## Polar metabolites in human colorectal cancer cell lines

Colorectal cancer cell lines were cultured in DMEM with fetal bovine serum, rinsed in cold saline and extracted with cold 80% methanol. The extracts were analysed for polar metabolites by hydrophilic interaction chromatography coupled to positive-mode triple-quadrupole mass spectrometry, and the profile pools many colorectal lines.

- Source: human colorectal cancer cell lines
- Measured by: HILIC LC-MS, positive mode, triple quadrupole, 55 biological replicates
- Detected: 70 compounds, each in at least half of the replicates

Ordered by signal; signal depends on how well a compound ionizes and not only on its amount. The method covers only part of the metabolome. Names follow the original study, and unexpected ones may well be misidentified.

- Proline
- Betaine
- CAR 2:0
- Isoleucine
- Leucine
- Phenylalanine
- Choline
- Creatine
- Glutamine
- Arginine
- Histidine
- Glutamic acid
- Thiamine
- Carnitine
- Valine
- Gamma-butyrobetaine
- Lysine
- Glycerophosphocholine
- Putrescine
- Creatinine
- Taurine
- Alanine
- CAR 3:0
- Ornithine
- Pyroglutamic acid
- Butyrylcarnitine or Isobutyrylcarnitine
- Threonine
- Tryptophan
- Aspartic acid
- Asparagine
- Valerylcarnitine or Isovalerylcarnitine or 2-Methylbutyroylcarnitine
- Nicotinamide
- Methionine
- Hydroxyproline
- Serine
- Symmetric dimethylarginine or Asymmetric dimethylarginine
- Tyrosine
- GABA
- Allantoin
- Dimethylglycine
- beta-Alanine [detected in 51 of 55]
- Carnosine
- 1-Methylnicotinamide [detected in 53 of 55]
- Methionine sulfoxide
- Citrulline
- Adenosine
- CAR 3:0;DC
- NMMA [detected in 51 of 55]
- Xanthosine [detected in 52 of 55]
- Glycine
- CAR 6:0
- Kynurenic acid [detected in 52 of 55]
- 2'-Deoxyadenosine [detected in 54 of 55]
- 2'-Deoxycytidine
- CAR 16:0
- Thymidine
- Sarcosine [detected in 45 of 55]
- CAR 18:1 [detected in 53 of 55]
- Homocysteine [detected in 50 of 55]
- Hexose [detected in 41 of 55]
- S-Adenosylhomocysteine [detected in 54 of 55]
- CAR 14:0 [detected in 48 of 55]
- CAR 18:0 [detected in 49 of 55]
- Acetylglycine [detected in 46 of 55]
- Serotonin [detected in 41 of 55]
- Heptanoylcarnitine [detected in 51 of 55]
- 5-Hydroxyindoleacetic acid [detected in 52 of 55]
- CAR 12:0 [detected in 48 of 55]
- Anserine [detected in 45 of 55]
- CAR 20:4 [detected in 48 of 55]

Proline leads the list, followed by betaine, acetylcarnitine and branched-chain amino acids; 1-methylnicotinamide sits much lower here than in many mesenchymal or kidney-derived lines. Because positive-mode signal depends on how readily each compound ionizes, glycine and hexose appear far lower than their likely cellular levels.